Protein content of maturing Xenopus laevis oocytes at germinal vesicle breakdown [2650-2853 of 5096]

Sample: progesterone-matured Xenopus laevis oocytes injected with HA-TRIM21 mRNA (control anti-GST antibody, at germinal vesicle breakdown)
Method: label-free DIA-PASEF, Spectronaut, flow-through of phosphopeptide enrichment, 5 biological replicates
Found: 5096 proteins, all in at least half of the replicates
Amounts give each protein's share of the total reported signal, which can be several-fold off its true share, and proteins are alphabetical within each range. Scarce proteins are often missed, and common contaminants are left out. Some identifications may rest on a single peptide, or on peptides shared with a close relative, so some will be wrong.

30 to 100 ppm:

| gene | protein |
| --- | --- |
| ahsa1.S | Activator of Hsp90 ATPase AHSA1-like N-terminal domain-containing protein |
| anapc1.S | Anaphase-promoting complex subunit 1 isoform X1 |
| arih2.L | RBR-type E3 ubiquitin transferase |
| arl2.L | ADP-ribosylation factor-like protein 2 |
| arl6.S | ADP-ribosylation factor-like protein 6 |
| atpaf2.L | ATP synthase mitochondrial F1 complex assembly factor 2 |
| banf1-b | Barrier-to-autointegration factor B |
| borcs5 | BLOC-1-related complex subunit 5 |
| chaf1b.L | Chromatin assembly factor 1 subunit B C-terminal domain-containing protein |
| chmp1a | Charged multivesicular body protein 1a |
| cops7b.L | COP9 signalosome subunit 7B L homeolog |
| cul2.S | Cullin-2 isoform X1 |
| cyrib.S | CYFIP-related Rac1 interactor B isoform X1 |
| dazap1.L | DAZ-associated protein 1-like isoform X11 |
| dcun1d5.S | DCN1-like protein |
| ddx42.S | RNA helicase |
| deadsouth | ATP-dependent RNA helicase DDX25 |
| diaph3.L | Protein diaphanous homolog 3 isoform X1 |
| dnaja1.S | DnaJ homolog subfamily A member 1 |
| echdc3 | Enoyl-CoA hydratase domain-containing protein 3, mitochondrial |
| eef1as | Elongation factor 1-alpha, somatic form |
| ehhadh.S | Peroxisomal bifunctional enzyme |
| eif3j | Eukaryotic translation initiation factor 3 subunit J |
| ell2.S | RNA polymerase II elongation factor ELL2 |
| elp1 | Putative elongator complex protein 1 |
| exoc2.L | Exocyst complex component 2 |
| flii.S | FLII actin remodeling protein S homeolog isoform X1 |
| frrs1.L | Ferric-chelate reductase 1 isoform X1 |
| glmp-a | Glycosylated lysosomal membrane protein A |
| gspt1.L | Eukaryotic peptide chain release factor GTP-binding subunit |
| hnrnpl.L | Heterogeneous nuclear ribonucleoprotein L |
| hpca.L | Neuron-specific calcium-binding protein hippocalcin |
| htatsf1.S | RRM domain-containing protein |
| itpa.S | Inosine triphosphate pyrophosphatase |
| kmt2d.L | [histone H3]-lysine(4) N-methyltransferase |
| LOC108698339 | Uncharacterized protein LOC108698339 |
| LOC108700327 | Pentraxin family member |
| LOC108700342 | Extracellular matrix protein 1 |
| LOC108715154 | Multifunctional methyltransferase subunit TRM112-like protein |
| LOC108719555 | Uncharacterized protein LOC108719555 isoform X2 |
| LOC495046 | Calcium-transporting ATPase |
| MGC81970 | MGC81970 protein isoform X1 |
| MGC82506 | MGC82506 protein |
| mrpl20 | Large ribosomal subunit protein bL20m |
| mrps10.S | Small ribosomal subunit protein uS10m |
| mvk.L | Mevalonate kinase |
| naa25.L | N-alpha-acetyltransferase 25, NatB auxiliary subunit |
| nectin2.S | Nectin-2beta isoform X1 |
| nop58.S | Nucleolar protein 58 |
| nup37.L | Nucleoporin Nup37 |
| otud4.S | ubiquitinyl hydrolase 1 |
| polr2g.L | DNA-directed RNA polymerase subunit |
| prmt3.S | Protein arginine methyltransferase 3 S homeolog isoform X1 |
| qsox2 | Sulfhydryl oxidase 2 |
| rab6a.S | RAB6A, member RAS oncogene family S homeolog |
| rabggtb.L | Geranylgeranyl transferase type-2 subunit beta |
| rcn3.L | EF-hand domain-containing protein |
| rnf103.L | Charged multivesicular body protein 3 |
| rps9.L | Small ribosomal subunit protein uS4 |
| rtf1.L | RNA polymerase-associated protein RTF1 homolog |
| rwdd4.S | RWD domain-containing protein 4 isoform X2 |
| sbno1.S | protein strawberry notch homolog 1 isoform X2 |
| scamp2.S | Secretory carrier-associated membrane protein |
| smad2.L | Mothers against decapentaplegic homolog |
| spart.L | Spartin isoform X1 |
| stk31.L | Serine/threonine-protein kinase 31 isoform X2 |
| stk31.S | Serine/threonine-protein kinase 31 isoform X1 |
| syap1.L | MGC80031 protein |
| tax1bp3.S | Tax1-binding protein 3 |
| tcea1.S | Transcription elongation factor |
| thoc1.L | THO complex 1 protein L homeolog isoform X1 |
| tmx2 | Thioredoxin-related transmembrane protein 2 |
| trmt6.L | tRNA (adenine(58)-N(1))-methyltransferase non-catalytic subunit TRM6 |
| tsc2.L | Tuberin isoform X5 |
| uba5 | Ubiquitin-like modifier-activating enzyme 5 |
| ung.L | Uracil-DNA glycosylase |
| vps25 | Vacuolar protein-sorting-associated protein 25 |
| vps36 | Vacuolar protein-sorting-associated protein 36 |
| wdr44.S | WD repeat-containing protein 44 |
| XELAEV_18012619mg | NADH dehydrogenase [ubiquinone] iron-sulfur protein 5 |
| XELAEV_18013051mg | Lysosomal-associated membrane protein 1 |
| XELAEV_18017896mg | Cation exchanger C521.04c |
| XELAEV_18024289mg | DNA-directed RNA polymerases I, II, and III subunit RPABC5 |
| XELAEV_18026688mg | T-complex protein 1 subunit alpha |
| XELAEV_18029570mg | 26S proteasome non-ATPase regulatory subunit 1 |
| XELAEV_18031629mg | GST C-terminal domain-containing protein |
| XELAEV_18032136mg | Large ribosomal subunit protein mL53 |
| XELAEV_18036122mg | Ferritin |
| XELAEV_18036148mg | 17-beta-hydroxysteroid dehydrogenase 14 |
| XELAEV_18038655mg | RRM domain-containing protein |
| XELAEV_18040548mg | Ubiquilin-4 |
| XELAEV_18040875mg | Tudor domain-containing protein |
| XELAEV_18042751mg | Vacuolar protein sorting 45 homolog |
| XELAEV_18045168mg | Serine/threonine-protein phosphatase CPPED1 |
| XELAEV_18046985mg | Anaphase-promoting complex subunit 4-like WD40 domain-containing protein |

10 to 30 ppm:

| gene | protein |
| --- | --- |
| a2m.S | Alpha-2-macroglobulin S homeolog precursor |
| acsl1.L | Long-chain-fatty-acid--CoA ligase |
| agfg1.S | ArfGAP with FG repeats 1 S homeolog isoform X4 |
| akirin2.S | Akirin-2 |
| alox15b.L | Hydroperoxide isomerase ALOXE3 |
| ankmy2.S | Ankyrin repeat and MYND domain-containing protein 2 |
| ap1s1.S | AP complex subunit sigma |
| btd.L | Biotinidase |
| cars1.S | Cysteine--tRNA ligase, cytoplasmic |
| chtf18 | Chromosome transmission fidelity protein 18 homolog |
| cog2.S | Conserved oligomeric Golgi complex subunit 2 |
| cops6 | COP9 signalosome complex subunit 6 |
| cul4a.L | Cullin-4A |
| dhx29 | ATP-dependent RNA helicase dhx29 |
| diablo.S | Direct IAP-binding protein with low pI |
| dmgdh.L | Dimethylglycine dehydrogenase, mitochondrial |
| dscc1 | Sister chromatid cohesion protein DCC1 |
| eif3m | Eukaryotic translation initiation factor 3 subunit M |
| ercc2.L | General transcription and DNA repair factor IIH helicase subunit XPD |
| farsa-a | Phenylalanine--tRNA ligase alpha subunit A |
| fubp3.S | Far upstream element binding protein 3 S homeolog isoform X1 |
| gripap1.S | GRIP1-associated protein 1 isoform X1 |
| gstk1.S | Glutathione S-transferase kappa |
| haus1.L | HAUS augmin-like complex subunit 1 |
| hebp1 | Heme-binding protein 1 |
| hnrnpk.S | Heterogeneous nuclear ribonucleoprotein K |
| hrg.L | Fetuin-B |
| ilk.S | Integrin-linked protein kinase |
| kif14l.L | Kinesin-like protein KIF14 isoform X1 |
| kpna2 | Importin subunit alpha-1 |
| lars2.L | leucine--tRNA ligase |
| LOC100137679 | LOC100137679 protein |
| LOC108696222 | Beta-microseminoprotein |
| LOC108697701 | Vesicle-associated membrane protein 3 |
| LOC108699340 | threonine--tRNA ligase |
| LOC108700309 | Protein transport protein SEC23 |
| LOC108701185 | Myosin-10-like |
| LOC108701637 | Coronin |
| LOC108705411 | Glucose 1,6-bisphosphate synthase-like |
| LOC108717462 | Profilin |
| lrmda.L | Uncharacterized protein LOC735174 isoform X1 |
| lyrm7 | Complex III assembly factor LYRM7 |
| map3k19.L | mitogen-activated protein kinase kinase kinase |
| MGC80994 | RNA helicase |
| mnd1 | Meiotic nuclear division protein 1 homolog |
| mob1a.S | MOB kinase activator 1A isoform X1 |
| mrpl47.L | Large ribosomal subunit protein uL29m |
| mrpl54.S | Large ribosomal subunit protein mL54 |
| mrps34.S | 28S ribosomal protein S34, mitochondrial |
| mtif2.L | Translation initiation factor IF-2, mitochondrial isoform X2 |
| mtor.L | Serine/threonine-protein kinase TOR |
| mybbp1a.L | Myb-binding protein 1A-like protein |
| nudt21 | Cleavage and polyadenylation specificity factor subunit 5 |
| oxsr1.S | Serine/threonine-protein kinase OSR1 |
| pafah1b3.S | 1-alkyl-2-acetylglycerophosphocholine esterase |
| pak2.L | non-specific serine/threonine protein kinase |
| parn.S | Poly(A)-specific ribonuclease PARN |
| pelo | Protein pelota homolog |
| pofut2.S | GDP-fucose protein O-fucosyltransferase 2 |
| polr1c.L | DNA-directed RNA polymerases I and III subunit RPAC1 |
| ppp3cc.S | Serine/threonine-protein phosphatase |
| ppp6r1.L | Protein phosphatase 6 regulatory subunit 1 L homeolog isoform X2 |
| rad51-b/rad51-a | DNA repair protein RAD51 homolog B |
| raph1.L | Ras-associated and pleckstrin homology domains-containing protein 1 isoform X2 |
| rrm2.L | Ribonucleoside-diphosphate reductase subunit M2 |
| setd3.L | protein-histidine N-methyltransferase |
| sh3bgrl2-b | SH3 domain-binding glutamic acid-rich-like protein 2-B |
| skic8.S | Superkiller complex protein 8 |
| smarca5.L | SWI/SNF-related matrix-associated actin-dependent regulator of chromatin subfamily A member 5 |
| srsf11.L | Serine/arginine-rich splicing factor 11 |
| stx7.L | Syntaxin-7 |
| tmed5.S | Transmembrane emp24 domain-containing protein 5 |
| trmt1l.S | TRMT1-like protein |
| tsfm.S | Elongation factor Ts, mitochondrial |
| u2af1.L | Splicing factor U2AF 35 kDa subunit isoform X1 |
| uqcc1 | Ubiquinol-cytochrome-c reductase complex assembly factor 1 |
| vamp8.L | Vesicle-associated membrane protein 8 |
| vps33a.S | Vacuolar protein sorting-associated protein 33A |
| XELAEV_18007044mg | Dehydrogenase/reductase SDR family member 4 |
| XELAEV_18009787mg | WD repeat-containing protein 18 |
| XELAEV_18010006mg | Uncharacterized protein |
| XELAEV_18010623mg | CAP-Gly domain-containing protein |
| XELAEV_18011445mg | VPS26 endosomal protein sorting factor C |
| XELAEV_18012970mg | Septin |
| XELAEV_18013120mg | HpcH/HpaI aldolase/citrate lyase domain-containing protein |
| XELAEV_18015180mg | Matrin-type domain-containing protein |
| XELAEV_18016365mg | Uncharacterized protein |
| XELAEV_18017233mg | Transcription factor CBF/NF-Y/archaeal histone domain-containing protein |
| XELAEV_18019335mg | Mitochondrial 2-oxoglutarate/malate carrier protein |
| XELAEV_18020889mg | Coatomer subunit gamma |
| XELAEV_18021031mg | Protein kinase domain-containing protein |
| XELAEV_18022673mg | Methenyltetrahydrofolate synthase domain-containing protein |
| XELAEV_18022731mg | Aminopeptidase P N-terminal domain-containing protein |
| XELAEV_18023800mg | Ubiquitin carboxyl-terminal hydrolase |
| XELAEV_18024071mg | Acyl-coenzyme A oxidase |
| XELAEV_18025031mg | DnaJ homolog subfamily A member 2 |
| XELAEV_18027426mg | 26S proteasome non-ATPase regulatory subunit 2 |
| XELAEV_18030872mg | Acyl-CoA dehydrogenase 6 |
| XELAEV_18034774mg | Cytochrome c oxidase polypeptide Vb |
| XELAEV_18035783mg | Uncharacterized protein |
| XELAEV_18039209mg | Uncharacterized protein |
| XELAEV_18039628mg | DNA polymerase epsilon subunit |
| XELAEV_18040328mg | Pentraxin family member |
| XELAEV_18042330mg | MAP7 domain-containing protein 3 |
| XELAEV_18046216mg | Rae1 protein homolog |
| XELAEV_18046300mg | CTLH domain-containing protein |
| XELAEV_18046323mg | B30.2/SPRY domain-containing protein |
| xnf7 | Nuclear factor 7, brain |
| znf830 | Zinc finger protein 830 |